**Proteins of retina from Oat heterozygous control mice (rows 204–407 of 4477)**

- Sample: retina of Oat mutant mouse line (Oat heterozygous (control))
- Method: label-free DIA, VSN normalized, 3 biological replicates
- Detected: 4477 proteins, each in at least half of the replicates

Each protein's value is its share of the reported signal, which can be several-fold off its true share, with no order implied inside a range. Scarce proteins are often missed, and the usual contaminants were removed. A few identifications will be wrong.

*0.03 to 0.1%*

| gene name | description |
| --- | --- |
| Acadm | Medium-chain specific acyl-CoA dehydrogenase, mitochondrial |
| Acat1 | Acetyl-CoA acetyltransferase, mitochondrial |
| Acsl6 | Long-chain-fatty-acid--CoA ligase 6 |
| Actn4 | Alpha-actinin-4 |
| Add1 | Alpha-adducin |
| Agpat3 | 1-acyl-sn-glycerol-3-phosphate acyltransferase gamma |
| Ak1 | Adenylate kinase isoenzyme 1 |
| Aldh1a1 | Aldehyde dehydrogenase 1A1 |
| Amph | Amphiphysin |
| Ank2 | Ankyrin-2 |
| Anp32b | Acidic leucine-rich nuclear phosphoprotein 32 family member B |
| Anxa1 | Annexin A1 |
| Ap2a2 | AP-2 complex subunit alpha-2 |
| Ap2b1 | AP-2 complex subunit beta |
| Ap2m1 | AP-2 complex subunit mu |
| Apex1 | DNA repair nuclease/redox regulator APEX1 |
| Arhgdia | Rho GDP-dissociation inhibitor 1 |
| Atp1b3 | Sodium/potassium-transporting ATPase subunit beta-3 |
| Atp2b1 | Plasma membrane calcium-transporting ATPase 1 |
| Atp5f1d | ATP synthase F(1) complex subunit delta, mitochondrial |
| Atp5me | ATP synthase F(0) complex subunit e, mitochondrial |
| Atp5pd | ATP synthase peripheral stalk subunit d, mitochondrial |
| Atp6v1c1 | V-type proton ATPase subunit C 1 |
| Atp6v1e1 | V-type proton ATPase subunit E 1 |
| Atp6v1h | V-type proton ATPase subunit H |
| Cadm1 | Cell adhesion molecule 1 |
| Cadm2 | Cell adhesion molecule 2 |
| Cct2 | T-complex protein 1 subunit beta |
| Cct3 | T-complex protein 1 subunit gamma |
| Cct5 | T-complex protein 1 subunit epsilon |
| Cct6a | T-complex protein 1 subunit zeta |
| Cct7 | T-complex protein 1 subunit eta |
| Cndp2 | Cytosolic non-specific dipeptidase |
| Cngb1 | Cyclic nucleotide-gated channel beta-1 |
| Cox5a | Cytochrome c oxidase subunit 5A, mitochondrial |
| Cox5b | Cytochrome c oxidase subunit 5B, mitochondrial |
| Cp | Ceruloplasmin |
| Crmp1 | Dihydropyrimidinase-related protein 1 |
| Cse1l | Exportin-2 |
| Cycs | Cytochrome c, somatic |
| Dars1 | Aspartate--tRNA ligase, cytoplasmic |
| Dctn1 | Dynactin subunit 1 |
| Dctn2 | Dynactin subunit 2 |
| Ddah1 | N(G),N(G)-dimethylarginine dimethylaminohydrolase 1 |
| Ddah2 | Putative hydrolase DDAH2 |
| Ddt | D-dopachrome decarboxylase |
| Ddx1 | ATP-dependent RNA helicase DDX1 |
| Dek | Protein DEK |
| Dhx15 | ATP-dependent RNA helicase DHX15 |
| Dhx9 | ATP-dependent RNA helicase A |
| Dlat | Dihydrolipoyllysine-residue acetyltransferase component of pyruvate dehydrogenase complex, mitochondrial |
| Dld | Dihydrolipoyl dehydrogenase, mitochondrial |
| Dnm3 | Dynamin-3 |
| Dnpep | Aspartyl aminopeptidase |
| Dpysl4 | Dihydropyrimidinase-related protein 4 |
| Dstn | Destrin |
| Eef1g | Elongation factor 1-gamma |
| Eef2 | Elongation factor 2 |
| Elavl1 | ELAV-like protein 1 |
| Epb41l3 | Band 4.1-like protein 3 |
| Erlin2 | Erlin-2 |
| Etfb | Electron transfer flavoprotein subunit beta |
| Ewsr1 | RNA-binding protein EWS |
| Fam169a | Soluble lamin-associated protein of 75 kDa |
| Fasn | Fatty acid synthase |
| Fh | Fumarate hydratase, mitochondrial |
| Fkbp4 | Peptidyl-prolyl cis-trans isomerase FKBP4 |
| Fscn1 | Fascin |
| G6pdx | Glucose-6-phosphate 1-dehydrogenase X |
| Gdi2 | Rab GDP dissociation inhibitor beta |
| Gfap | Glial fibrillary acidic protein |
| Gls | Glutaminase kidney isoform, mitochondrial |
| Gnai2 | Guanine nucleotide-binding protein G(i) subunit alpha-2 |
| Gng2 | Guanine nucleotide-binding protein G(I)/G(S)/G(O) subunit gamma-2 |
| Gpm6a | Neuronal membrane glycoprotein M6-a |
| Gsta4 | Glutathione S-transferase A4 |
| Gstm1 | Glutathione S-transferase Mu 1 |
| Gstm5 | Glutathione S-transferase Mu 5 |
| Gstp1 | Glutathione S-transferase P 1 |
| Gucy2e | Retinal guanylyl cyclase 1 |
| Guk1 | Guanylate kinase |
| H2az1 | Histone H2A.Z |
| Hacd3 | Very-long-chain (3R)-3-hydroxyacyl-CoA dehydratase 3 |
| Hbb-b2 | Hemoglobin subunit beta-2 |
| Hdgf | Hepatoma-derived growth factor |
| Hk2 | Hexokinase-2 |
| Hmgb1 | High mobility group protein B1 |
| Hmgb2 | High mobility group protein B2 |
| Hnrnpm | Heterogeneous nuclear ribonucleoprotein M |
| Hnrnpr | Heterogeneous nuclear ribonucleoprotein R |
| Hnrnpul2 | Heterogeneous nuclear ribonucleoprotein U-like protein 2 |
| Hspa12a | Heat shock 70 kDa protein 12A |
| Hspa1b | Heat shock 70 kDa protein 1B |
| Idh1 | Isocitrate dehydrogenase [NADP] cytoplasmic |
| Ilf2 | Interleukin enhancer-binding factor 2 |
| Ilf3 | Interleukin enhancer-binding factor 3 |
| Impa1 | Inositol monophosphatase 1 |
| Impg1 | Interphotoreceptor matrix proteoglycan 1 |
| Lmnb2 | Lamin-B2 |
| Lta4h | Leukotriene A-4 hydrolase |
| Macroh2a1 | Core histone macro-H2A.1 |
| Map2 | Microtubule-associated protein 2 |
| Map4 | Microtubule-associated protein 4 |
| Map6 | Microtubule-associated protein 6 |
| Me1 | NADP-dependent malic enzyme |
| Mecp2 | Methyl-CpG-binding protein 2 |
| Mpp2 | MAGUK p55 subfamily member 2 |
| Napb | Beta-soluble NSF attachment protein |
| Ndrg2 | Protein NDRG2 |
| Ndufa10 | NADH dehydrogenase [ubiquinone] 1 alpha subcomplex subunit 10, mitochondrial |
| Ndufa13 | NADH dehydrogenase [ubiquinone] 1 alpha subcomplex subunit 13 |
| Ndufs2 | NADH dehydrogenase [ubiquinone] iron-sulfur protein 2, mitochondrial |
| Ndufs3 | NADH dehydrogenase [ubiquinone] iron-sulfur protein 3, mitochondrial |
| Ndufv1 | NADH dehydrogenase [ubiquinone] flavoprotein 1, mitochondrial |
| Nme1 | Nucleoside diphosphate kinase A |
| Nono | Non-POU domain-containing octamer-binding protein |
| Nqo2 | Ribosyldihydronicotinamide dehydrogenase [quinone] |
| Nsfl1c | NSFL1 cofactor p47 |
| Nup85 | Nuclear pore complex protein Nup85 |
| Otub1 | Ubiquitin thioesterase OTUB1 |
| P4hb | Protein disulfide-isomerase |
| Pabpc1 | Polyadenylate-binding protein 1 |
| Pacsin1 | Protein kinase C and casein kinase substrate in neurons protein 1 |
| Park7 | Parkinson disease protein 7 homolog |
| Pdha1 | Pyruvate dehydrogenase E1 component subunit alpha, somatic form, mitochondrial |
| Pdhb | Pyruvate dehydrogenase E1 component subunit beta, mitochondrial |
| Pdia6 | Protein disulfide-isomerase A6 |
| Pdxp | Chronophin |
| Pea15 | Astrocytic phosphoprotein PEA-15 |
| Pfkp | ATP-dependent 6-phosphofructokinase, platelet type |
| Pfn1 | Profilin-1 |
| Pfn2 | Profilin-2 |
| Pgd | 6-phosphogluconate dehydrogenase, decarboxylating |
| Phb1 | Prohibitin 1 |
| Phb2 | Prohibitin-2 |
| Ppib | Peptidyl-prolyl cis-trans isomerase B |
| Ppp1r7 | Protein phosphatase 1 regulatory subunit 7 |
| Ppp2r1a | Serine/threonine-protein phosphatase 2A 65 kDa regulatory subunit A alpha isoform |
| Prkcsh | Glucosidase 2 subunit beta |
| Psip1 | PC4 and SFRS1-interacting protein |
| Psma1 | Proteasome subunit alpha type-1 |
| Psma7 | Proteasome subunit alpha type-7 |
| Ptms | Parathymosin |
| Rab11b | Ras-related protein Rab-11B |
| Rab14 | Ras-related protein Rab-14 |
| Rab35 | Ras-related protein Rab-35 |
| Rack1 | Small ribosomal subunit protein RACK1 |
| Reep6 | Receptor expression-enhancing protein 6 |
| Rgs9 | Regulator of G-protein signaling 9 |
| Rhot1 | Mitochondrial Rho GTPase 1 |
| Rpl11 | Large ribosomal subunit protein uL5 |
| Rpl18 | Large ribosomal subunit protein eL18 |
| Rpl27a | Large ribosomal subunit protein uL15 |
| Rpl6 | Large ribosomal subunit protein eL6 |
| Rpl7 | Large ribosomal subunit protein uL30 |
| Rpn1 | Dolichyl-diphosphooligosaccharide--protein glycosyltransferase subunit 1 |
| Rps13 | Small ribosomal subunit protein uS15 |
| Rps14 | Small ribosomal subunit protein uS11 |
| Rps16 | Small ribosomal subunit protein uS9 |
| Rps18 | Small ribosomal subunit protein uS13 |
| Rps19 | Small ribosomal subunit protein eS19 |
| Rps25 | Small ribosomal subunit protein eS25 |
| Rps6 | Small ribosomal subunit protein eS6 |
| Rps8 | Small ribosomal subunit protein eS8 |
| Rps9 | Small ribosomal subunit protein uS4 |
| Rtcb | RNA-splicing ligase RtcB homolog |
| Scgn | Secretagogin |
| Sdha | Succinate dehydrogenase [ubiquinone] flavoprotein subunit, mitochondrial |
| Septin7 | Septin-7 |
| Set | Protein SET |
| Sf3b3 | Splicing factor 3B subunit 3 |
| Sfpq | Splicing factor, proline- and glutamine-rich |
| Sfxn3 | Sideroflexin-3 |
| Sfxn5 | Sideroflexin-5 |
| Sh3gl2 | Endophilin-A1 |
| Slc16a1 | Monocarboxylate transporter 1 |
| Slc25a22 | Mitochondrial glutamate carrier 1 |
| Slc3a2 | Amino acid transporter heavy chain SLC3A2 |
| Slc6a11 | Sodium- and chloride-dependent GABA transporter 3 |
| Slmap | Sarcolemmal membrane-associated protein |
| Snap91 | Clathrin coat assembly protein AP180 |
| Srsf1 | Serine/arginine-rich splicing factor 1 |
| Srsf3 | Serine/arginine-rich splicing factor 3 |
| St13 | Hsc70-interacting protein |
| Stip1 | Stress-induced-phosphoprotein 1 |
| Stx3 | Syntaxin-3 |
| Sub1 | Activated RNA polymerase II transcriptional coactivator p15 |
| Syngr1 | Synaptogyrin-1 |
| Synj1 | Synaptojanin-1 |
| Tanc2 | Protein TANC2 |
| Tcp1 | T-complex protein 1 subunit alpha |
| Tmpo | Lamina-associated polypeptide 2, isoforms alpha/zeta |
| Trim28 | Transcription intermediary factor 1-beta |
| Tsn | Translin |
| Tufm | Elongation factor Tu, mitochondrial |
| Txn | Thioredoxin |
| Uba2 | SUMO-activating enzyme subunit 2 |
| Uqcrfs1 | Cytochrome b-c1 complex subunit Rieske, mitochondrial |
| Usp5 | Ubiquitin carboxyl-terminal hydrolase 5 |
| Vamp2 | Vesicle-associated membrane protein 2 |
| Vps35 | Vacuolar protein sorting-associated protein 35 |
| Wdr1 | WD repeat-containing protein 1 |
| Ywhab | 14-3-3 protein beta/alpha |
| Ywhah | 14-3-3 protein eta |